# Sus scrofa UBE2L3 – E2 ubiquitin-conjugating enzyme

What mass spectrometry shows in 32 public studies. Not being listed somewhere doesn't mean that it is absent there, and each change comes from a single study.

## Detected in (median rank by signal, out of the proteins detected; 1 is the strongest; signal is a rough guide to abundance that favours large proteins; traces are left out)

• skeletal muscle | #90 of 780 (1 study)
• distal colon | #330 of 3200 (1 study)
• pancreatic ductal organoids | #590 of 8300 (1 study)
• stomach pylorus | #410 of 3000 (1 study)
• pancreas | #620 of 6500 (2 studies, 560 to 680)
• cerebral cortex | #570 of 4600 (1 study)
• peripheral blood mononuclear cells | #450 of 2800 (1 study)
• proximal colon | #510 of 3500 (1 study)
• endometrium | #640 of 5100 (1 study)
• lung | #480 of 2800 (2 studies, 280 to 680)
• duodenum | #560 of 3500 (1 study)
• ileum | #570 of 3300 (1 study)
• lung | #650 of 4200 (2 studies, 510 to 790)
• heart left ventricle | #620 of 3500 (1 study)
• left ventricle | #750 of 5000 (1 study)
• jejunum | #390 of 1300 (1 study)
• right atrium | #780 of 5200 (1 study)
• right ventricle | #770 of 5000 (1 study)
• jejunum | #640 of 3500 (1 study)
• left atrium | #860 of 5200 (1 study)
• jejunum (Sus scrofa domesticus with Porcine epidemic diarrhea virus) | #420 of 1300 (1 study)
• lung lower lobe | #850 of 3200 (1 study)
• granulosa cells | #930 of 3700 (2 studies, 720 to 1100)
• cecum | #930 of 3500 (1 study)
• oocytes | #680 of 1700 (1 study)
• vocal fold | #670 of 1600 (1 study)
• airway leukocytes | #850 of 2400 (1 study)
• IPEC-J2 cells (Sus scrofa with Salmonella enterica) | #850 of 2100 (1 study)
• liver | #1200 of 3700 (2 studies, 1100 to 1300)
• anterior pituitary cells | #1600 of 6400 (1 study)
• lung upper lobe | #1100 of 2900 (1 study)
• heart | #800 of 1400 (1 study)
• caudate nucleus | #1600 of 5100 (1 study)
• stomach fundus | #1200 of 2400 (1 study)
• IPEC-J2 cells | #1200 of 2000 (1 study)
• pituitary gland | #2200 of 6400 (1 study)
• heart | #1400 of 2400 (1 study)
• kidney | #1700 of 3300 (1 study)

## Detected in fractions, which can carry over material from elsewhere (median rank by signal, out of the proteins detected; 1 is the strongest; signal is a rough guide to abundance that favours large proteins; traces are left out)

• kidney, cytosol | #400 of 1600 (1 study)
• seminal plasma, extracellular vesicles | #470 of 1700 (1 study)

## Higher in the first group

• 240 days vs 60 days of age, in backfat of Ningxiang barrow pigs: 1.3-fold (n=3)

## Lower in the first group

• antioxidant supplementation vs none, both on mycotoxin-contaminated diet, in cytosolic fraction of kidney from weaned piglets: 1.5-fold (n=4)
• Duchenne muscular dystrophy model (DMD exon 52 deletion) vs wild type, in skeletal muscle (tibialis cranialis) of 3.5-month-old pigs: 1.6-fold (n=3)